PG 18:3_22:6

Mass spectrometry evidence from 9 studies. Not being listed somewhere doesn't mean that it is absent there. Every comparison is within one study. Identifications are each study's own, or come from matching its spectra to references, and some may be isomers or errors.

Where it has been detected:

- liver (Mus musculus) | 4 studies
- left ventricle (Homo sapiens) | 2 studies
- skeletal muscle (Danio rerio) | 1 study
- A549 cells (Homo sapiens) | 1 study
- A549 cells (Homo sapiens with Rickettsia parkeri) | 1 study
- RCC4 cells (Homo sapiens) | 1 study
- adrenal gland (Mus musculus) | 1 study
- small intestine (Mus musculus) | 1 study
- liver tumor (Mus musculus) | 1 study

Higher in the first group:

- liver of 8-10 week old male C57BL/6J mice; Fads2 knockout vs wild type: 1.5x (n=3)